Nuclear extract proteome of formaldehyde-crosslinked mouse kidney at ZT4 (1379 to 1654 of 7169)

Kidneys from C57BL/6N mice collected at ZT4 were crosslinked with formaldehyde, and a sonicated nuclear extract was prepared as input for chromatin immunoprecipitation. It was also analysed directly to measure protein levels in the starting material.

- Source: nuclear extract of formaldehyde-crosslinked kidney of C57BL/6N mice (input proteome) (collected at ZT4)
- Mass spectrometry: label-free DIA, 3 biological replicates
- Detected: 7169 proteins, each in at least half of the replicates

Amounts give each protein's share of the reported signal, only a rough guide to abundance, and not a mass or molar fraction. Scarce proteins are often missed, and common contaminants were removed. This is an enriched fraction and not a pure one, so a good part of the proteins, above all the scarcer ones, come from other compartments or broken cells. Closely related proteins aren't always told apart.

gene	description	abundance (ppm)	detected in	known location
Fcho2	F-BAR domain only protein 2	94	3/3	membrane and clathrin-coated pit
Nsfl1c	NSFL1 cofactor p47	94	3/3	nucleus and Golgi
Epb41l1	Band 4.1-like protein 1	93	3/3	cytoplasm and cytoskeleton
Poldip3	Polymerase delta-interacting protein 3	93	3/3	nucleus and cytoplasm
Ces1f	Carboxylesterase 1F	93	3/3	lipid droplet and cytoplasm
Hnrnpdl	Heterogeneous nuclear ribonucleoprotein D-like	93	3/3	nucleus and cytoplasm
Coa7	Cytochrome c oxidase assembly factor 7	93	3/3	mitochondrion
Thyn1	Thymocyte nuclear protein 1	93	3/3	nucleus
Numa1	Nuclear mitotic apparatus protein 1	93	3/3	nucleus and nucleoplasm
Sirt3	NAD-dependent protein deacetylase sirtuin-3	92	3/3	mitochondrion and cytoplasm
Mme	Neprilysin	92	3/3	cell membrane
Eif3b	Eukaryotic translation initiation factor 3 subunit B	92	3/3	cytoplasm and stress granule
Naga	Alpha-N-acetylgalactosaminidase	92	3/3	lysosome
Rps24	Small ribosomal subunit protein eS24	92	3/3	cytoplasm and nucleus
Cand1	Cullin-associated NEDD8-dissociated protein 1	92	3/3	cytoplasm and nucleus
Ogn	Mimecan	92	3/3	secreted and extracellular space
Pgam2	Phosphoglycerate mutase 2	92	3/3	
Hal	Histidine ammonia-lyase	92	2/3	
Psma3	Proteasome subunit alpha type-3	91	3/3	cytoplasm and nucleus
Sdhc	Succinate dehydrogenase cytochrome b560 subunit, mitochondrial	91	3/3	mitochondrion
Napa	Alpha-soluble NSF attachment protein	91	3/3	cell membrane
Sec23a	Protein transport protein Sec23A	91	3/3	cytoplasmic vesicle and copii-coated vesicle membrane
Pdcl3	Phosducin-like protein 3	91	3/3	cytoplasm and perinuclear region
Ythdf3	YTH domain-containing family protein 3	91	3/3	cytoplasm and cytosol
Timm44	Mitochondrial import inner membrane translocase subunit TIM44	91	3/3	mitochondrion
Lactb	Serine beta-lactamase-like protein LACTB, mitochondrial	91	3/3	mitochondrion
Suox	Sulfite oxidase, mitochondrial	91	3/3	mitochondrion
Crk	Adapter molecule crk	91	3/3	cytoplasm and cell membrane
Atg5	Autophagy protein 5	90	3/3	cytoplasm and preautophagosomal structure membrane
Atp6v1c1	V-type proton ATPase subunit C 1	90	3/3	cytoplasmic vesicle and secretory vesicle
Fn3k	Fructosamine-3-kinase	90	3/3	
Lsm14a	Protein LSM14 homolog A	90	3/3	cytoplasm and p-body
Tfg	TFG protein	90	3/3	
Strn3	Striatin-3	90	3/3	cytoplasm and membrane
Hnrnpul1	Heterogeneous nuclear ribonucleoprotein U-like protein 1	90	3/3	nucleus
Lrrfip2	Leucine-rich repeat flightless-interacting protein 2	90	3/3	
Hsd11b2	11-beta-hydroxysteroid dehydrogenase type 2	90	3/3	microsome and endoplasmic reticulum
Dpy30	Protein dpy-30 homolog	90	3/3	nucleus and Golgi
Lrrfip1	Leucine-rich repeat flightless-interacting protein 1	89	3/3	nucleus and cytoplasm
Galk1	Galactokinase	89	3/3	
Acad8	Isobutyryl-CoA dehydrogenase, mitochondrial	89	3/3	mitochondrion
Qars1	Glutamine--tRNA ligase	89	3/3	cytoplasm and cytosol
Rmdn3	Regulator of microtubule dynamics protein 3	89	3/3	mitochondrion and cytoplasm
Comt	Catechol O-methyltransferase	89	3/3	cytoplasm and cell membrane
Tacstd2	Tumor-associated calcium signal transducer 2	89	3/3	membrane
Prkar1a	cAMP-dependent protein kinase type I-alpha regulatory subunit	89	3/3	cell membrane
Epn1	Epsin-1	89	3/3	cytoplasm and cell membrane
Dnph1	5-hydroxymethyl-dUMP N-hydrolase	89	3/3	cytoplasm and nucleus
Myo18a	Unconventional myosin-XVIIIa	89	3/3	Golgi and cytoplasm
Oxld1	Oxidoreductase-like domain-containing protein 1	89	3/3	
Timm10	Mitochondrial import inner membrane translocase subunit Tim10	89	3/3	mitochondrion
Isca2	Iron-sulfur cluster assembly 2 homolog, mitochondrial	89	3/3	mitochondrion
Mmaa	Methylmalonic aciduria type A homolog, mitochondrial	88	3/3	mitochondrion and cytoplasm
Ilf3	Interleukin enhancer-binding factor 3	88	3/3	nucleus and nucleolus
Rab6a	Ras-related protein Rab-6A	88	3/3	Golgi and cytoplasmic vesicle
Ttn	Titin	88	3/3	cytoplasm and nucleus
Mapk1	Mitogen-activated protein kinase 1	88	3/3	cytoplasm and cytoskeleton
Ces2c	Acylcarnitine hydrolase	88	3/3	microsome and endoplasmic reticulum
Myg1	MYG1 exonuclease	88	3/3	nucleus and nucleoplasm
Uchl3	Ubiquitin carboxyl-terminal hydrolase isozyme L3	88	3/3	cytoplasm
Acox3	Peroxisomal acyl-coenzyme A oxidase 3	88	3/3	peroxisome
Phactr4	Phosphatase and actin regulator 4	88	3/3	cytoplasm and cell projection
Slc25a4	ADP/ATP translocase 1	88	3/3	mitochondrion and membrane
Commd10	COMM domain-containing protein 10	88	3/3	cytoplasm and nucleus
Mapk14	Mitogen-activated protein kinase 14	88	3/3	cytoplasm and nucleus
Dek	Protein DEK	88	3/3	nucleus
Mrps18c	Small ribosomal subunit protein bS18m	88	3/3	mitochondrion
Hspa4	Heat shock 70 kDa protein 4	88	3/3	cytoplasm
Sugt1	Protein SGT1 homolog	88	3/3	cytoplasm and nucleus
Atp6v1c2	V-type proton ATPase subunit C 2	87	3/3	
Mphosph6	M-phase phosphoprotein 6	87	3/3	nucleus and nucleolus
Fabp5	Fatty acid-binding protein 5	87	3/3	cytoplasm and nucleus
Cpt1a	Carnitine O-palmitoyltransferase 1, liver isoform	87	3/3	mitochondrion
Rab9a	Ras-related protein Rab-9A	87	3/3	cell membrane and endoplasmic reticulum
Tns2	Tensin-2	87	3/3	cell junction and focal adhesion
Rwdd1	RWD domain-containing protein 1	87	3/3	
Pdcd6ip	Programmed cell death 6-interacting protein	87	3/3	cytoplasm and cytosol
Rpl30	Large ribosomal subunit protein eL30	87	3/3	cytoplasm
Napsa	Napsin-A	87	3/3	secreted
Cops2	COP9 signalosome complex subunit 2	87	3/3	cytoplasm and nucleus
Plin1	Perilipin-1	86	3/3	endoplasmic reticulum and lipid droplet
Plg	Plasminogen	86	3/3	secreted
Hk1	Hexokinase-1	86	3/3	mitochondrion and cytoplasm
Pnkd	Probable thioesterase PNKD	86	3/3	cell membrane and mitochondrion
Nnt	NAD(P) transhydrogenase, mitochondrial	86	3/3	mitochondrion
Vars1	Valine--tRNA ligase	86	3/3	
Ppp1r12a	Protein phosphatase 1 regulatory subunit 12A	86	3/3	cytoplasm and cytoskeleton
Sf3b1	Splicing factor 3B subunit 1	86	3/3	nucleus
Nup50	Nuclear pore complex protein Nup50	86	3/3	nucleus and nuclear pore complex
Bckdha	2-oxoisovalerate dehydrogenase subunit alpha, mitochondrial	86	3/3	mitochondrion
Mrpl23	Large ribosomal subunit protein uL23m	85	3/3	mitochondrion
Gphn	Gephyrin	85	3/3	postsynaptic cell membrane and cell membrane
Septin9	Septin-9	85	3/3	cytoplasm and cytoskeleton
Tmem30a	Cell cycle control protein 50A	85	3/3	membrane and cell membrane
Dynlrb1	Dynein light chain roadblock-type 1	85	3/3	cytoplasm and cytoskeleton
Arf6	ADP-ribosylation factor 6	85	3/3	cytoplasm and cytosol
Tjp1	Tight junction protein 1	85	3/3	cell membrane and cell junction
Hsbp1	Heat shock factor-binding protein 1	85	3/3	nucleus
Tcerg1	Transcription elongation regulator 1	84	3/3	nucleus
Uba1	Ubiquitin-like modifier-activating enzyme 1	84	3/3	cytoplasm and mitochondrion
Saa1	Serum amyloid A-1 protein	84	3/3	secreted
Dnm2	Dynamin-2	84	3/3	cytoplasm and cytoskeleton
Capn2	Calpain-2 catalytic subunit	83	3/3	cytoplasm and cell membrane
Nagk	N-acetyl-D-glucosamine kinase	83	3/3	
Stard5	StAR-related lipid transfer protein 5	83	3/3	
Fdx1	Adrenodoxin, mitochondrial	83	3/3	mitochondrion
Bod1l	Biorientation of chromosomes in cell division protein 1-like 1	83	3/3	chromosome
Glrx	Glutaredoxin-1	83	3/3	cytoplasm
Poldip2	Polymerase delta-interacting protein 2	83	3/3	mitochondrion and nucleus
Tgfbr2	TGF-beta receptor type-2	83	3/3	cell membrane and membrane raft
Ddah2	Putative hydrolase DDAH2	83	3/3	cytoplasm and mitochondrion
Mdp1	Magnesium-dependent phosphatase 1	83	3/3	
Ndufb3	NADH dehydrogenase [ubiquinone] 1 beta subcomplex subunit 3	83	3/3	mitochondrion
Pnkp	Bifunctional polynucleotide phosphatase/kinase	83	3/3	nucleus
Psmd5	26S proteasome non-ATPase regulatory subunit 5	83	3/3	
Chchd7	Coiled-coil-helix-coiled-coil-helix domain-containing protein 7	83	3/3	mitochondrion
Mrpl43	Large ribosomal subunit protein mL43	83	3/3	mitochondrion
Ubl4a	Ubiquitin-like protein 4A	83	3/3	cytoplasm and cytosol
Lman2	Vesicular integral-membrane protein VIP36	82	3/3	Golgi
Ptgr3	Prostaglandin reductase-3	82	3/3	peroxisome
Add3	Gamma-adducin	82	3/3	cytoplasm and cytoskeleton
Snx4	Sorting nexin-4	82	3/3	early endosome and early endosome membrane
Arhgap24	Rho GTPase-activating protein 24	82	3/3	cytoplasm and cytoskeleton
Abcb11	Bile salt export pump	82	3/3	apical cell membrane and recycling endosome membrane
Sp100	Nuclear autoantigen Sp-100	82	3/3	nucleus and pml body
Serpinc1	Antithrombin-III	82	3/3	secreted and extracellular space
Apoo	MICOS complex subunit Mic26	82	3/3	mitochondrion and endoplasmic reticulum
Eif3h	Eukaryotic translation initiation factor 3 subunit H	82	3/3	cytoplasm
Afdn	Afadin	82	3/3	cell junction and adherens junction
Kars1	Lysine--tRNA ligase	82	3/3	cytoplasm and cytosol
Tfam	Transcription factor A, mitochondrial	81	3/3	mitochondrion and nucleus
Eps8l2	Epidermal growth factor receptor kinase substrate 8-like protein 2	81	3/3	cytoplasm and cell projection
Slc3a1	Amino acid transporter heavy chain SLC3A1	81	3/3	cell membrane and apical cell membrane
Gstm5	Glutathione S-transferase Mu 5	81	3/3	cytoplasm
Plvap	Plasmalemma vesicle-associated protein	81	3/3	cell membrane and membrane
Pnn	Pinin	81	3/3	nucleus and cell junction
Rpl34	Large ribosomal subunit protein eL34	81	3/3	cytoplasm and cytosol
Nt5c3a	Cytosolic 5'-nucleotidase 3A	81	3/3	cytoplasm
Inpp5j	Phosphatidylinositol 4,5-bisphosphate 5-phosphatase A	81	3/3	cytoplasm
Pdk3	[Pyruvate dehydrogenase (acetyl-transferring)] kinase isozyme 3, mitochondrial	81	3/3	mitochondrion
Mrpl24	Large ribosomal subunit protein uL24m	81	3/3	mitochondrion
Nup88	Nuclear pore complex protein Nup88	81	3/3	nucleus and nuclear pore complex
Mrpl53	Large ribosomal subunit protein mL53	81	3/3	mitochondrion
Cd81	CD81 antigen	81	3/3	cell membrane and basolateral cell membrane
Ppm1b	Protein phosphatase 1B	81	3/3	cytoplasm and cytosol
Nt5c2	Cytosolic purine 5'-nucleotidase	80	3/3	cytoplasm and cytosol
Letm1	Mitochondrial proton/calcium exchanger protein	80	3/3	mitochondrion
Tmem102	Transmembrane protein 102	80	3/3	cell membrane
Ugt1a2	UDP-glucuronosyltransferase 1-2	80	3/3	microsome and endoplasmic reticulum
Git1	ARF GTPase-activating protein GIT1	80	3/3	cytoplasm and presynapse
Pitpna	Phosphatidylinositol transfer protein alpha isoform	80	3/3	cytoplasm and nucleus
Arfip1	Arfaptin-1	80	3/3	Golgi
Pafah1b3	Platelet-activating factor acetylhydrolase IB subunit alpha1	80	3/3	cytoplasm
Pfdn5	Prefoldin subunit 5	80	3/3	nucleus
Cfh	Complement factor H	80	3/3	secreted
Bpgm	Bisphosphoglycerate mutase	80	3/3	
Macroh2a2	Core histone macro-H2A.2	80	3/3	nucleus and chromosome
Eftud2	116 kDa U5 small nuclear ribonucleoprotein component	79	3/3	nucleus
Prcc	Papillary Renal Cell carcinoma (Translocation-associated)	79	3/3	
Pfdn1	Prefoldin subunit 1	79	3/3	
Sirt5	NAD-dependent protein deacylase sirtuin-5, mitochondrial	79	3/3	mitochondrion and cytoplasm
Prrc2c	Protein PRRC2C	79	3/3	cytoplasm and stress granule
Copa	Coatomer subunit alpha	79	3/3	cytoplasm and Golgi
Ndufa10	NADH dehydrogenase [ubiquinone] 1 alpha subcomplex subunit 10, mitochondrial	79	3/3	mitochondrion
Cct3	T-complex protein 1 subunit gamma	79	3/3	cytoplasm
Pgm3	Phosphoacetylglucosamine mutase	79	3/3	
Cct8	T-complex protein 1 subunit theta	79	3/3	cytoplasm and cytoskeleton
Nudcd2	NudC domain-containing protein 2	79	3/3	chromosome and centromere
Eps15l1	Epidermal growth factor receptor substrate 15-like 1	78	3/3	cell membrane and nucleus
Ptbp3	Polypyrimidine tract-binding protein 3	78	3/3	
Prpf40a	Pre-mRNA-processing factor 40 homolog A	78	3/3	nucleus
Ola1	Obg-like ATPase 1	78	3/3	cytoplasm and nucleus
Cnn1	Calponin-1	78	3/3	
Svil	Supervillin	78	3/3	cell membrane and cytoplasm
Washc2	WASH complex subunit 2	78	3/3	early endosome membrane and cell membrane
Rcn2	Reticulocalbin-2	78	3/3	endoplasmic reticulum
Ganab	Neutral alpha-glucosidase AB	78	3/3	endoplasmic reticulum and Golgi
Psme2	Proteasome activator complex subunit 2	78	3/3	
Eif6	Eukaryotic translation initiation factor 6	78	3/3	cytoplasm and nucleus
Rab5c	Ras-related protein Rab-5C	78	3/3	cell membrane and early endosome membrane
Arhgap1	Rho GTPase-activating protein 1	78	3/3	cytoplasm
Nup188	Nucleoporin NUP188	78	3/3	nucleus and nuclear pore complex
Son	Protein SON	78	3/3	nucleus
Mmrn2	Multimerin-2	77	3/3	secreted and extracellular space
Cd2ap	CD2-associated protein	77	3/3	cytoplasm and cytoskeleton
Scfd1	Sec1 family domain-containing protein 1	77	3/3	cytoplasm and endoplasmic reticulum
Erbb2	Receptor tyrosine-protein kinase erbB-2	77	3/3	cell membrane and cell projection
Arfgap2	ADP-ribosylation factor GTPase-activating protein 2	77	3/3	cytoplasm and Golgi
Mrpl30	Large ribosomal subunit protein uL30m	77	3/3	mitochondrion
Pmpcb	Mitochondrial-processing peptidase subunit beta	77	3/3	mitochondrion
Lypla2	Acyl-protein thioesterase 2	77	3/3	cytoplasm
Hax1	HCLS1-associated protein X-1	77	3/3	mitochondrion and endoplasmic reticulum
Entpd5	Ectonucleoside triphosphate diphosphohydrolase 5	77	3/3	endoplasmic reticulum and secreted
Pak2	Serine/threonine-protein kinase PAK 2	77	3/3	cytoplasm and nucleus
Atad1	Outer mitochondrial transmembrane helix translocase	76	3/3	mitochondrion and peroxisome
Hmgn1	Non-histone chromosomal protein HMG-14	76	3/3	nucleus and cytoplasm
Rnase4	Ribonuclease 4	76	3/3	secreted
Fn3krp	Ketosamine-3-kinase	76	3/3	
Qki	KH domain-containing RNA-binding protein QKI	76	3/3	cytoplasm and nucleus
Nt5e	5'-nucleotidase	76	3/3	cell membrane
Endog	Endonuclease G, mitochondrial	76	3/3	mitochondrion
Ap2m1	AP-2 complex subunit mu	76	3/3	cell membrane and membrane
Bag6	Large proline-rich protein BAG6	76	3/3	cytoplasm and cytosol
Myo15b	Myosin XVB	76	3/3	
Coro1b	Coronin-1B	76	3/3	cytoplasm and cytoskeleton
Gsto1	Glutathione S-transferase omega-1	76	3/3	cytoplasm and cytosol
Gas2	Growth arrest-specific protein 2	76	3/3	cytoplasm and cytoskeleton
Prkca	Protein kinase C alpha type	76	3/3	cytoplasm and cell membrane
Rpe	Ribulose-phosphate 3-epimerase	76	3/3	
Timm8b	Mitochondrial import inner membrane translocase subunit Tim8 B	76	3/3	mitochondrion
Brcc3	Lys-63-specific deubiquitinase BRCC36	75	3/3	nucleus and cytoplasm
Lyrm7	Complex III assembly factor LYRM7	75	3/3	mitochondrion
Ctsl	Procathepsin L	75	3/3	lysosome and apical cell membrane
Phldb2	Pleckstrin homology-like domain family B member 2	75	3/3	cytoplasm and membrane
Myh14	Myosin-14	75	3/3	
Cirbp	Cold-inducible RNA-binding protein	75	3/3	nucleus and nucleoplasm
Aprt	Adenine phosphoribosyltransferase	75	3/3	cytoplasm
Pptc7	Protein phosphatase PTC7 homolog	75	3/3	mitochondrion
Mrrf	Ribosome-recycling factor, mitochondrial	75	3/3	mitochondrion
Mtif2	Translation initiation factor IF-2, mitochondrial	75	3/3	mitochondrion
Strn	Striatin	75	3/3	cytoplasm and membrane
Actr1b	Beta-centractin	75	3/3	cytoplasm and cytoskeleton
Hsd3b4	NADPH-dependent 3-keto-steroid reductase Hsd3b4	75	3/3	endoplasmic reticulum and mitochondrion
Gatd1	Glutamine amidotransferase-like class 1 domain-containing protein 1	75	3/3	secreted and early endosome
Cth	Cystathionine gamma-lyase	75	3/3	cytoplasm
Msrb2	Methionine-R-sulfoxide reductase B2, mitochondrial	74	3/3	mitochondrion
Coq8a	Atypical kinase COQ8A, mitochondrial	74	3/3	mitochondrion
Smap2	Stromal membrane-associated protein 2	74	3/3	cytoplasm
Eif3c	Eukaryotic translation initiation factor 3 subunit C	74	3/3	cytoplasm
Cab39l	Calcium-binding protein 39-like	74	3/3	
Rras	Ras-related protein R-Ras	74	3/3	cell membrane
Hnrnpll	Heterogeneous nuclear ribonucleoprotein L-like	74	3/3	
Gabarapl1	Gamma-aminobutyric acid receptor-associated protein-like 1	74	3/3	cytoplasmic vesicle and autophagosome
Cmas	N-acylneuraminate cytidylyltransferase	74	3/3	nucleus
Mtfr1l	Mitochondrial fission regulator 1-like	74	3/3	mitochondrion
Mrps16	Small ribosomal subunit protein bS16m	74	3/3	mitochondrion
Mob4	MOB-like protein phocein	74	3/3	cytoplasm and perinuclear region
Psmd1	26S proteasome non-ATPase regulatory subunit 1	74	3/3	
Hmgb3	High mobility group protein B3	74	3/3	nucleus and chromosome
Nudt5	ADP-sugar pyrophosphatase	74	3/3	nucleus
Plxdc2	Plexin domain-containing protein 2	74	3/3	membrane
Hmox2	Heme oxygenase 2	74	3/3	microsome membrane and endoplasmic reticulum
Aip	AH receptor-interacting protein	74	3/3	cytoplasm
Sun2	SUN domain-containing protein 2	74	3/3	nucleus and endosome membrane
Actr1a	Alpha-centractin	73	3/3	cytoplasm and cytoskeleton
Gldc	Glycine dehydrogenase (decarboxylating), mitochondrial	73	3/3	mitochondrion
Hexim1	Protein HEXIM1	73	3/3	nucleus and cytoplasm
Cyp2e1	Cytochrome P450 2E1	73	3/3	endoplasmic reticulum and microsome membrane
Smarce1	SWI/SNF-related matrix-associated actin-dependent regulator of chromatin subfamily E member 1	73	3/3	nucleus
Lta4h	Leukotriene A-4 hydrolase	73	3/3	cytoplasm
Lamc1	Laminin subunit gamma-1	73	3/3	secreted and extracellular space
Mtif3	Translation initiation factor IF-3, mitochondrial	73	3/3	mitochondrion
Serpinb1a	Leukocyte elastase inhibitor A	73	3/3	secreted and cytoplasm
Rcor3	REST corepressor 3	73	3/3	nucleus
Mrpl17	Large ribosomal subunit protein bL17m	73	3/3	mitochondrion
Sorbs3	Vinexin	73	3/3	cell junction and focal adhesion
Cyp51a1	Lanosterol 14-alpha demethylase	73	3/3	endoplasmic reticulum and microsome membrane
Khk	Ketohexokinase	73	3/3	
Rbbp6	E3 ubiquitin-protein ligase RBBP6	73	3/3	nucleus and nucleolus
Akap8	A-kinase anchor protein 8	72	3/3	nucleus and nucleolus
Ctbp1	C-terminal-binding protein 1	72	3/3	cytoplasm and nucleus
Pex19	Peroxisomal biogenesis factor 19	72	3/3	cytoplasm and peroxisome
Fabp1	Fatty acid-binding protein, liver	72	3/3	cytoplasm
Txndc12	Thioredoxin domain-containing protein 12	72	3/3	endoplasmic reticulum
Psmd2	26S proteasome non-ATPase regulatory subunit 2	72	3/3	
Strap	Serine-threonine kinase receptor-associated protein	72	3/3	cytoplasm and nucleus
Psmc2	26S proteasome regulatory subunit 7	72	3/3	cytoplasm
Cdc5l	Cell division cycle 5-like protein	72	3/3	nucleus and cytoplasm
Hprt1	Hypoxanthine-guanine phosphoribosyltransferase	72	3/3	cytoplasm
Mrps25	Small ribosomal subunit protein mS25	72	3/3	mitochondrion
Aco1	Cytoplasmic aconitate hydratase	72	3/3	cytoplasm and cytosol
Mrpl38	Large ribosomal subunit protein mL38	72	3/3	mitochondrion
Atp6v0a4	V-type proton ATPase 116 kDa subunit a 4	72	3/3	apical cell membrane and basolateral cell membrane
Tln2	Talin-2	72	3/3	cytoplasm and cell junction
Ccar1	Cell division cycle and apoptosis regulator protein 1	72	3/3	cytoplasm and perinuclear region
Eif5	Eukaryotic translation initiation factor 5	72	3/3	cytoplasm